# ABHD11 abhydrolase domain containing 11 in Equus caballus

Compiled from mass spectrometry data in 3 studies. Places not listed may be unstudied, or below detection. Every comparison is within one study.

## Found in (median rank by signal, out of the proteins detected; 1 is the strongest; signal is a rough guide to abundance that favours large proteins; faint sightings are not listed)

* right ventricle; #730 of 4600 (1 study)
* left ventricle; #800 of 4500 (1 study)
* left atrium; #920 of 3100 (3 studies, 800 to 1800)
* right atrium; #1300 of 3900 (2 studies, 780 to 1800)